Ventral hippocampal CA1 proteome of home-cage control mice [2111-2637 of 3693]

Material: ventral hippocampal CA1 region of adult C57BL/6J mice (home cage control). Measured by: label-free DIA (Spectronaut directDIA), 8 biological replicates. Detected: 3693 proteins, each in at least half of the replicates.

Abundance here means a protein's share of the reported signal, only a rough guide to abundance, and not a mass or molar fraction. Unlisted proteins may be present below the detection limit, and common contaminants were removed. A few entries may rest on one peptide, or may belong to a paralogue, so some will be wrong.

Gene	Share (ppm)	Seen in
Eif4g3	42	8/8
Creld1	41	8/8
Tmpo	41	8/8
Kyat3	41	7/8
Kgd4	41	8/8
Ptcd3	41	6/8
Ubr4	41	8/8
Abracl	41	8/8
Vamp7	41	8/8
Slc16a1	41	8/8
Ppm1f	41	8/8
Pgam5	41	8/8
Wdr45	41	8/8
Bax	41	8/8
Emd	41	8/8
Hnrnpdl	41	8/8
Atg7	41	8/8
Dnaja4	41	8/8
Caprin1	40	8/8
Ptpn23	40	8/8
Pik3r4	40	8/8
C1qa	40	8/8
Emc1	40	8/8
Fuom	40	8/8
Cstf3	40	8/8
Rab27b	40	8/8
Gnpda1	40	8/8
Adissp	40	8/8
Top1	40	8/8
Elavl2	40	8/8
Cul1	40	8/8
Cisd2	40	8/8
Lsm4	40	8/8
Hnrnpul1	40	8/8
Elp1	39	8/8
Kifap3	39	8/8
Coq3	39	8/8
Eif3k	39	8/8
Bckdhb	39	8/8
Api5	39	8/8
Enpp6	39	8/8
Tsc2	39	8/8
Qars1	39	8/8
Gde1	39	8/8
Snrpa	39	8/8
Ubap2l	39	8/8
Idi1	39	8/8
Chmp5	39	8/8
Acbd3	39	8/8
Acbd6	39	8/8
Gmpr2	39	8/8
Ildr2	39	8/8
Me2	39	8/8
Mtnd5	39	8/8
Ipo4	39	8/8
Wdfy3	39	8/8
Ncstn	39	8/8
Avl9	39	8/8
Tfrc	39	8/8
Apeh	39	8/8
Ptgr3	39	8/8
Nck2	39	8/8
Denr	39	8/8
Raly	39	8/8
Man2c1	39	8/8
Itgb1	39	8/8
Hnrnpa0	39	8/8
Ptk2	38	8/8
Atp6v1g1	38	8/8
Ric8a	38	8/8
Smyd5	38	8/8
Rasgrp1	38	8/8
Kiaa1549	38	8/8
Snap29	38	8/8
Cpne5	38	8/8
Lrpap1	38	8/8
Iscu	38	8/8
Cox6a1	38	5/8
Ahsg	38	7/8
Rmdn1	38	8/8
Crtac1	38	8/8
Gga3	38	8/8
Pip4k2c	38	8/8
Srgap2	38	8/8
Actn2	38	8/8
Copb1	38	8/8
Tsg101	38	8/8
Dnajb4	38	8/8
Pgbd5	37	8/8
Agpat4	37	8/8
Srsf10	37	8/8
Hsd17b11	37	8/8
Lrrc8a	37	8/8
Ppp2r5a	37	8/8
Cryzl1	37	8/8
Dmwd	37	8/8
Folh1	37	8/8
Neo1	37	8/8
Ermp1	37	8/8
Cyld	37	8/8
Ranbp3	37	8/8
Rabep1	37	8/8
Tars3	37	8/8
Q8C3W1	37	8/8
Reep2	37	8/8
Babam2	37	8/8
Vps16	37	8/8
Tm9sf3	37	8/8
Sparcl1	37	8/8
Luc7l2	37	8/8
Mapk9	37	8/8
Nmt2	37	8/8
Galk1	37	8/8
Srp68	37	8/8
Aprt	37	8/8
Asap1	37	8/8
Anp32e	37	8/8
Atl2	37	8/8
Svop	37	8/8
Pycr2	36	8/8
Pde6d	36	8/8
Gng10	36	8/8
Glyr1	36	8/8
Tcea1	36	8/8
Nudcd3	36	8/8
Snrnp200	36	8/8
Kit	36	8/8
Mtmr9	36	8/8
Trnt1	36	8/8
Reep5	36	8/8
Timm10b	36	8/8
Ctnna1	36	8/8
Tspan9	36	8/8
Slc39a10	36	8/8
Serpinb1a	36	8/8
Tenm2	36	8/8
Nucb1	36	8/8
Arhgef9	36	8/8
Serbp1	36	8/8
Sh2d5	36	8/8
Ilk	36	8/8
Gmds	36	8/8
Picalm	36	8/8
Rabgap1	36	8/8
Eif2s2	36	8/8
Tmed2	35	8/8
Cd9	35	8/8
Timm10	35	8/8
Plxnb1	35	8/8
Plaa	35	8/8
Kcnc1	35	8/8
Dync1i2	35	8/8
Itm2b	35	8/8
Mtss2	35	8/8
Acsf3	35	8/8
Sort1	35	8/8
Faf2	35	8/8
Pitrm1	35	8/8
Cops6	35	8/8
Lamtor1	35	8/8
Nmral1	35	8/8
Comt	35	8/8
Gamt	35	8/8
Dnm2	35	8/8
Grin2a	35	8/8
Adcy1	35	8/8
Hdlbp	35	8/8
Sypl1	35	8/8
Vcam1	35	8/8
Tmco1	34	8/8
Mical3	34	8/8
Sorcs2	34	8/8
Purg	34	8/8
Arhgap35	34	8/8
Chmp6	34	8/8
Aldh18a1	34	8/8
Agpat5	34	8/8
Gaa	34	8/8
Cit	34	8/8
Rab4a	34	8/8
Psme3	34	8/8
Zranb2	34	8/8
Camk1	34	8/8
Golt1b	34	8/8
Anp32b	34	8/8
Vti1b	34	8/8
Ndufaf3	34	8/8
Exoc3	34	8/8
Stim1	34	8/8
Cers1	34	8/8
Scfd1	34	8/8
Kcnip4	34	8/8
Coq9	34	8/8
Tomm40l	34	8/8
Dcun1d1	34	8/8
Vps52	34	8/8
Clip1	33	8/8
Gtpbp1	33	8/8
Ttc1	33	8/8
Ncoa5	33	8/8
Safb	33	8/8
Nsmf	33	8/8
Acp6	33	8/8
Rae1	33	8/8
Tgm2	33	8/8
Pcbp3	33	8/8
Pdpr	33	8/8
Lztfl1	33	8/8
Selenbp1	33	8/8
Cyth1	33	8/8
Kcnj10	33	8/8
Adsl	33	8/8
Ttc9	33	8/8
Pik3c3	33	8/8
Arhgap32	33	8/8
Itgav	33	8/8
Btbd17	33	8/8
Acin1	33	8/8
Klhl22	33	8/8
Olfm1	33	8/8
Snrpa1	33	8/8
Tln1	33	8/8
Nt5c2	33	8/8
Grip1	33	8/8
Bola2	33	8/8
Itm2c	33	8/8
Myh14	33	8/8
Clic4	33	8/8
Gfer	33	8/8
Vamp3	33	8/8
Arl6	33	8/8
Lnpk	33	8/8
Srsf5	33	8/8
Ncln	32	8/8
Arhgap39	32	8/8
Gipc1	32	8/8
Mtfr1l	32	8/8
Ppm1b	32	8/8
Ppp1r1b	32	8/8
Dtna	32	8/8
Homer2	32	8/8
Rab8a	32	8/8
Mtap	32	8/8
Begain	32	8/8
Drap1	32	8/8
Acadsb	32	8/8
Arhgap26	32	8/8
Map7d2	32	8/8
Slc2a13	32	8/8
Retreg3	32	8/8
Pex14	32	8/8
Fkbp1b	32	8/8
Cfap418	32	8/8
Eif3l	32	8/8
Ddx46	32	8/8
Ndufaf2	32	8/8
Akt1s1	32	8/8
Smu1	32	8/8
Ech1	32	8/8
Rbp1	32	8/8
Ciapin1	32	8/8
Clstn1	32	8/8
Htra1	31	8/8
Tnpo2	31	8/8
Arl8a	31	8/8
Lrrc4b	31	8/8
Aimp2	31	8/8
Frrs1l	31	8/8
Nrbp2	31	8/8
Prepl	31	8/8
Myo1d	31	8/8
Apba1	31	8/8
Lzic	31	8/8
Fabp7	31	8/8
Gpr37	31	8/8
Txndc17	31	8/8
Shisa9	31	8/8
Dnajc16	31	7/8
Cope	31	8/8
Ctsa	31	8/8
Ube2z	31	8/8
Ppp1r2	31	8/8
Mark1	31	8/8
Gclm	31	8/8
Ccz1	31	8/8
Czib	31	8/8
Bclaf1	31	8/8
Hccs	31	8/8
Vta1	31	8/8
Timm22	31	8/8
Ppp2r5b	31	8/8
Gtf2i	31	8/8
Wipi2	30	8/8
Kcna2	30	8/8
Trappc9	30	8/8
Manf	30	8/8
Emc8	30	8/8
Ttc9b	30	8/8
Ago2	30	8/8
Serpine2	30	8/8
Cntn4	30	8/8
Nell2	30	8/8
Thbs4	30	8/8
Trp53i11	30	8/8
Osbpl6	30	8/8
Hdhd3	30	8/8
Abcb7	30	8/8
Aip	30	8/8
Dock4	30	8/8
Abhd10	30	8/8
Cars1	30	8/8
Pin1	30	8/8
Carm1	30	8/8
Slc9a1	30	8/8
Vps13a	30	8/8
Ppih	30	8/8
Srsf4	30	8/8
Snx6	30	8/8
Rasa3	30	8/8
Rabl6	30	8/8
Abcf2	30	8/8
Dtymk	29	8/8
Urod	29	8/8
Letmd1	29	8/8
Ssbp1	29	8/8
Ubqln1	29	8/8
Cacna2d2	29	8/8
Mrps23	29	8/8
Gabrb1	29	8/8
Lysmd1	29	8/8
Plppr2	29	8/8
Ank1	29	8/8
Lpcat4	29	8/8
Arl1	29	8/8
Agfg2	29	8/8
Clint1	29	8/8
Scyl2	29	8/8
Fgg	29	8/8
Bag5	29	8/8
Arl15	29	8/8
Mcee	29	8/8
Sbds	29	8/8
Ngef	29	8/8
Prkaa2	29	8/8
Micu1	29	8/8
Abraxas2	29	8/8
Gfod1	29	8/8
Ptpre	29	8/8
Rpl22l1	29	8/8
Dip2b	29	8/8
Eif4g1	29	8/8
Cdh11	29	8/8
Gnb4	29	8/8
Map2k6	29	8/8
Arfgef3	29	8/8
Nisch	29	8/8
Chmp7	28	8/8
Spock2	28	8/8
Tm9sf2	28	8/8
Banf1	28	8/8
RtcA	28	8/8
Oscp1	28	8/8
Nwd2	28	8/8
Cdk18	28	8/8
Hid1	28	8/8
Anxa11	28	8/8
Cstb	28	8/8
Chmp1a	28	8/8
Kcna4	28	8/8
Kcnab1	28	8/8
Ccdc22	28	8/8
Drg1	28	8/8
Sarm1	28	8/8
Hcn2	28	8/8
Efr3a	28	8/8
Gldc	28	8/8
Ipo9	28	8/8
Lsm12	28	7/8
Mesd	28	8/8
Rasgrf1	28	8/8
Mapk10	28	8/8
Fcsk	28	8/8
Actl6b	27	8/8
Syn3	27	8/8
Rab9b	27	8/8
Necab1	27	8/8
Ndufaf4	27	8/8
Mon2	27	8/8
Maip1	27	8/8
Fam234b	27	8/8
Glb1	27	8/8
Gnpda2	27	8/8
Atg4b	27	8/8
Slc25a10	27	8/8
Mlc1	27	8/8
Grcc10	27	8/8
Xkr4	27	8/8
Snapin	27	8/8
Bcs1l	27	8/8
Uap1l1	27	8/8
Tjp1	27	8/8
Bckdha	27	8/8
Efnb3	27	8/8
Dmd	27	8/8
Ndel1	27	8/8
Fdps	27	8/8
Atxn2l	27	8/8
Nsdhl	27	8/8
Prps2	27	8/8
Rcc2	27	8/8
Gpcpd1	27	8/8
Pcsk2	27	8/8
Them6	27	8/8
Ntng1	27	8/8
Ttr	27	8/8
Cyp51a1	27	8/8
Rnf11	26	8/8
Cx3cl1	26	8/8
Ctnnbl1	26	8/8
Dap3	26	8/8
Q91V76	26	8/8
Uba6	26	8/8
Serinc1	26	8/8
Nenf	26	8/8
Nol3	26	8/8
Lrrtm1	26	8/8
Cfap36	26	8/8
Rgs20	26	8/8
Gbe1	26	8/8
Txnrd2	26	8/8
F8a1	26	8/8
Ubqln4	26	8/8
Gpc4	26	8/8
Aarsd1	26	8/8
Asphd2	26	8/8
Itfg1	26	8/8
Rras2	26	8/8
Bcl2l1	26	8/8
Mrps5	26	8/8
Exoc6b	26	8/8
Cacng2	26	6/8
Plxnc1	26	8/8
Cmtm5	26	8/8
Stxbp3	26	8/8
Ppp4r4	26	8/8
Rab15	26	8/8
Ppp2r2c	25	8/8
Tdrkh	25	8/8
Ctps2	25	8/8
Cyth2	25	8/8
Dlgap2	25	8/8
Rras	25	8/8
Wdr44	25	8/8
Vac14	25	8/8
Tomm20	25	8/8
Magi2	25	8/8
Zwint	25	8/8
Vkorc1l1	25	8/8
Macroh2a2	25	8/8
Ptprg	25	8/8
Inpp5j	25	8/8
Lyrm4	25	8/8
Bcr	25	8/8
Nlrx1	25	8/8
Slc39a12	25	8/8
Pam	25	8/8
Thrap3	25	8/8
Pdp1	25	8/8
Aldh1a1	25	8/8
Camkk2	25	8/8
Armt1	25	8/8
Flii	25	8/8
Haghl	25	8/8
Naa50	25	8/8
Stk38l	25	8/8
Mapk8ip3	25	8/8
Psmf1	25	8/8
Lamb2	25	8/8
Xpo5	25	8/8
Hpx	25	8/8
Rbm3	25	8/8
Hsdl2	25	8/8
Rmnd1	25	8/8
Apba2	25	8/8
Nudt16	24	8/8
Daam1	24	8/8
Enah	24	8/8
Eif3m	24	8/8
Atp6ap2	24	8/8
Lgi2	24	8/8
Arhgdib	24	8/8
Apool	24	8/8
Plcl1	24	8/8
Slirp	24	8/8
Snx30	24	8/8
Pex11b	24	8/8
Stx16	24	8/8
Srp54	24	8/8
FAM120A	24	8/8
Usp15	24	8/8
Col4a1	24	7/8
Rbm25	24	8/8
Smarce1	24	8/8
Nop58	24	8/8
Hspa13	24	8/8
Mcts1	24	8/8
Ate1	24	8/8
Rnf214	24	8/8
Mobp	24	8/8
Tmx3	24	8/8
Adam11	24	8/8
Macrod2	24	8/8
Atp2c1	24	8/8
Stx8	24	8/8
Abcb8	24	8/8
Timm8a1	24	8/8
Gstk1	24	8/8
Dcun1d3	24	8/8
Tppp3	24	8/8
Adck1	24	8/8
Ptges2	24	8/8
Mydgf	24	8/8
Trim32	24	8/8
Ctps1	24	8/8
Wdr41	24	8/8
Gsdme	24	8/8
Bcap31	23	8/8